== Mus musculus Ubiquitin-associated domain-containing protein 1 (Ubac1) ==

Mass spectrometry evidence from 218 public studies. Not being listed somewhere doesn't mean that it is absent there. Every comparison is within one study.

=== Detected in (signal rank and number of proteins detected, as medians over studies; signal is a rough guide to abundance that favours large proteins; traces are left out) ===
quadriceps muscle — no. 840 of 4200 (2 studies, 640 to 1100)
reticulocytes — no. 680 of 2000 (1 study)
gastrocnemius muscle — no. 1200 of 3800 (4 studies, 1000 to 1700)
muscle — no. 1200 of 3500 (2 studies, 1100 to 1400)
rectus femoris muscle — no. 1200 of 2700 (1 study)
femur — no. 1900 of 6200 (1 study)
skeletal muscle — no. 1500 of 3700 (12 studies, middle half 1100 to 1600)
soleus muscle — no. 1800 of 4500 (6 studies, 1300 to 3500)
right atrium — no. 2000 of 5500 (1 study)
pelvis — no. 2100 of 6100 (1 study)
left atrium — no. 2100 of 5500 (1 study)
tibialis anterior muscle — no. 1400 of 2500 (2 studies, 1300 to 1400)
astrocytes — no. 2200 of 6100 (1 study)
round spermatids — no. 2300 of 6100 (2 studies, 1900 to 2600)
IMG microglial cells — no. 2700 of 8300 (1 study)
podocytes — no. 2600 of 7400 (1 study)
late 1-cell embryo — no. 2200 of 5200 (2 studies, 1700 to 2700)
right ventricle — no. 2100 of 4900 (3 studies)
lens fiber cells — no. 1500 of 2300 (1 study)
left ventricle — no. 2100 of 4900 (4 studies, 2000 to 2800)
MII oocytes — no. 2200 of 5200 (2 studies, 1600 to 2900)
spleen — no. 2700 of 7500 (9 studies, middle half 2100 to 3800)
blood plasma — no. 1600 of 2400 (1 study)
gonadal adipose tissue — no. 2600 of 6400 (1 study)
diaphragm — no. 2500 of 6100 (1 study)
forearm bone — no. 2600 of 6400 (1 study)
pancreas — no. 2900 of 7900 (1 study)
late 2-cell embryo — no. 2400 of 5200 (2 studies, 1900 to 3000)
heart — no. 2300 of 4500 (18 studies, middle half 1700 to 2600)
muscle-tendon junction — no. 2000 of 3400 (1 study)
heart left ventricle — no. 2400 of 4600 (2 studies, 2000 to 2800)
subcutaneous white adipose tissue — no. 2800 of 6100 (3 studies, 2600 to 3100)
heart infarct border zone — no. 1900 of 2900 (1 study)
full-grown oocytes — no. 2100 of 3400 (1 study)
hippocampus — no. 3000 of 6600 (9 studies, middle half 2800 to 3700)
bone marrow — no. 3200 of 7600 (2 studies, 2300 to 4100)
RAW264.7 cells — no. 2600 of 4900 (1 study)
spermatocytes — no. 3100 of 7000 (1 study)
embryo head — no. 3300 of 7400 (1 study)
brown adipose tissue — no. 3000 of 6000 (5 studies, 2200 to 4900)
testis — no. 3300 of 7200 (5 studies, 3000 to 3600)
midbrain — no. 2800 of 5100 (1 study)
primary hepatocytes — no. 2800 of 4900 (2 studies, 2600 to 2900)
oocytes — no. 2800 of 4700 (2 studies, 2500 to 3000)
Th2 cells — no. 3400 of 7200 (2 studies, 2800 to 4000)
epididymal white adipose tissue — no. 3000 of 5500 (4 studies, 2500 to 4200)
tendon — no. 2500 of 3600 (1 study)
spermatogonia — no. 3500 of 7300 (1 study)
cerebellum — no. 3300 of 6300 (4 studies, 2500 to 4000)
liver — no. 3300 of 6300 (28 studies, middle half 2800 to 4000)
B cells — no. 3600 of 7500 (1 study)
MH22a cells — no. 3400 of 6300 (1 study)
kidney — no. 3500 of 6800 (7 studies, 2000 to 5200)
cortex — no. 3500 of 6700 (1 study)
hypothalamus — no. 3400 of 6300 (3 studies, 3400 to 4300)
calvaria — no. 2900 of 4600 (1 study)
blastocyst — no. 2800 of 4200 (1 study)
neuroblastoma tumor — no. 4000 of 8200 (2 studies, 3900 to 4100)
lung — no. 3700 of 7000 (9 studies, middle half 2400 to 4700)
embryonic stem cells — no. 3200 of 5200 (11 studies, middle half 3000 to 3700)
brain — no. 3700 of 6800 (16 studies, middle half 3000 to 4100)
striatum — no. 3900 of 7200 (4 studies, 3000 to 4700)
cortical neurons — no. 4000 of 7700 (2 studies, 3500 to 4600)
C2C12 cells — no. 3900 of 7200 (1 study)
intestine — no. 4100 of 7800 (2 studies, 3800 to 4400)
prefrontal cortex — no. 3700 of 6200 (1 study)
MutuDC cells — no. 3800 of 6400 (1 study)
cortical astrocytes — no. 3800 of 6500 (1 study)
colon — no. 4300 of 8200 (4 studies, 1900 to 6400)
neural progenitor cells — no. 3800 of 6300 (1 study)
thalamus — no. 4600 of 8800 (1 study)
CD8+ T cells — no. 4200 of 7500 (2 studies, 3600 to 4900)
primary myoblasts — no. 3800 of 6000 (1 study)
cerebral cortex — no. 4000 of 6800 (5 studies, 2500 to 4600)
large intestine — no. 4200 of 7300 (1 study)
small intestine — no. 4100 of 6900 (1 study)
kidney glomerulus — no. 4600 of 8800 (1 study)
preosteoclasts — no. 3700 of 5600 (1 study)
hippocampal neurons — no. 4300 of 7300 (2 studies, 3700 to 4900)
BV-2 cells — no. 4500 of 8100 (1 study)
muscle stem cells — no. 4200 of 6900 (1 study)
sciatic nerve — no. 4300 of 6700 (4 studies, 2100 to 4900)
dorsal root ganglion — no. 4900 of 8800 (2 studies, 4600 to 5100)
stomach — no. 4400 of 7100 (1 study)
mini-oocytes — no. 4100 of 6000 (1 study)
retina — no. 4700 of 7700 (1 study)
ML-1 cells — no. 4500 of 7100 (1 study)
thoracic aorta — no. 4800 of 7900 (1 study)
primary neurons — no. 5200 of 9200 (1 study)
NSC-34 cells — no. 4400 of 6300 (1 study)
pluripotent stem cells — no. 4600 of 7000 (1 study)
T cells — no. 4800 of 7400 (1 study)
mast cells — no. 4500 of 6600 (1 study)
lymph node T cells — no. 4700 of 7000 (1 study)
MIN6 cells — no. 5200 of 8300 (1 study)
blood progenitor cells — no. 5200 of 8300 (1 study)
microglia — no. 4800 of 7000 (3 studies, 4200 to 6300)
somites — no. 5000 of 7500 (1 study)
fibroblasts — no. 5200 of 7900 (1 study)
embryonic fibroblasts — no. 5200 of 7900 (4 studies, 4300 to 6100)
spinal cord stem cell cultures — no. 5200 of 7700 (1 study)
bone marrow-derived macrophages — no. 5400 of 7800 (3 studies, 4000 to 5400)
thymus — no. 5400 of 8000 (1 study)
ovary — no. 5400 of 7900 (1 study)
colon epithelial cells — no. 5400 of 7700 (1 study)
subcutaneous adipose tissue — no. 5700 of 8700 (1 study)
visceral adipose tissue — no. 5700 of 8700 (1 study)
glomeruli — no. 6100 of 9700 (1 study)
spinal cord macrophages — no. 5800 of 8400 (1 study)
hepatoma cells — no. 6000 of 8600 (1 study)

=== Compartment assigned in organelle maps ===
cytoplasm — liver

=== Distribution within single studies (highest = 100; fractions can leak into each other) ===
MII oocytes 100, late 1-cell embryo 93, late 2-cell embryo 81, 8-cell embryo 70, down to blastocyst 25
skeletal muscle 100, heart 47, kidney 27, liver 26, down to stomach 10
fractions of neural stem cells: cytosol 100, whole 73, nucleus 28
fractions of 4T1 cells: 2800 g pellet 100, small extracellular vesicles 72, large extracellular vesicles 60, motile vesicles 17, down to blebbisomes 16

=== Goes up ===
activated vs naive — primary B cells from mouse lymph nodes — 2.3x (n=3)
anti-CD40 + IL-4 (40 h) vs naive — B cells purified from lymph nodes of adult C57BL/6 mice — 1.5x (n=3)
anti-IgM + anti-CD40 (40 h) vs naive — B cells purified from lymph nodes of adult C57BL/6 mice — 1.8x (n=3)
anti-IgM + anti-CD40 + IL-4 (40 h) vs naive — B cells purified from lymph nodes of adult C57BL/6 mice — 1.9x (n=3)
anti-IgM + IL-4 (40 h) vs naive — B cells purified from lymph nodes of adult C57BL/6 mice — 2.1x (n=3)
CD3/CD28 stimulation for 48 h vs not stimulated, Foxk1 knockout — CD8+ T cells from wild-type mice — 1.8x (n=4)
cycloheximide (9 h) vs untreated (9 h) — cultured early preimplantation embryos of mice — 2.8x (n=2)
high-fat diet-induced obesity vs chow-fed control — inguinal white adipose tissue of adult male C57BL/6J mice — 1.9x (n=5)
hepatocyte-specific Atg7 knockout vs control — cytoplasmic fraction of livers from 3-month-old C57BL/6 mice — 2.2x
hepatocyte Atg7 knockout with p62 S351A vs control — cytoplasmic fraction of livers from 3-month-old C57BL/6 mice — 1.8x
cold (5 °C) vs thermoneutral (30 °C), 3 weeks — subcutaneous white adipose tissue of male C57BL/6J mice — 1.7x (n=5)

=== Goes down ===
Myc knockout vs control — splenic follicular B cells from mice, sorted and activated in culture with anti-IgM and IL-4 for 24 h — 1.7x (n=3)
adenine-induced chronic kidney disease vs control diet, both vehicle-treated — tibial bone marrow of adult male C57BL/6JCrl mice — 1.7x (n=5)
wild-type C. rodentium-attached cells (6 dpi) vs uninfected — EpCAM+ colonic epithelial cells sorted from distal colon of C57BL/6 mice — 1.5x (n=3)
CRM12 C. rodentium-attached cells (6 dpi) vs uninfected — EpCAM+ colonic epithelial cells sorted from distal colon of C57BL/6 mice — 1.5x (n=3)
CYLD-deficient vs wild-type, day 3 of reprogramming — mouse embryonic fibroblasts and early iPSC colonies during reprogramming with Yamanaka factors — 1.9x (n=3)
COX10 knockout vs wild type — gastrocnemius muscle of adult male mice — 2x (n=3)
Pam3CSK4 priming then transfected lipid IVa vs untreated — immortalized bone-marrow-derived macrophages from mice — quantified only in Untreated (n=3)
siRNA knockdown vs negative control siRNA — cultured NG2-positive pericytes from mouse skin — 3x (n=3)
24 h 2D culture of primary hepatocytes vs whole liver — primary hepatocytes isolated from liver of adult male C57BL/6NTac mice and 2D-cultured vs liver of adult male C57BL/6NTac mice — 2.5x (n=8)
4 weeks vs 1 week of age — spleen of C57BL/6J mice — 2.1x (n=10)
8 weeks vs 4 weeks of age — spleen of C57BL/6J mice — 1.6x (n=10)

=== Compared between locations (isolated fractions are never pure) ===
MoVes vs small EVs — extracellular vesicles from mouse 4T1 breast cancer cells — 3.7x lower (n=3)
MoVes vs large EVs — extracellular vesicles from mouse 4T1 breast cancer cells — 4x lower (n=3)
kidney vs liver, ZT4 — Mus musculus nuclear extract — 1.7x higher (n=3)
nucleus vs cytosol — mouse neural stem cells — 3.7x lower (n=4)

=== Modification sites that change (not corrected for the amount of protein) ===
S98 phosphorylation (Q8VDI7): long-acting glucagon analogue vs vehicle, chow diet — liver of mice — 1.5x higher (n=4)
S98 phosphorylation (Q8VDI7): 32 °C vs 37 °C, both in 350 mOsm/l medium — quiescent primary lung fibroblasts from mice, grown to confluence in culture — 1.5x lower (n=2)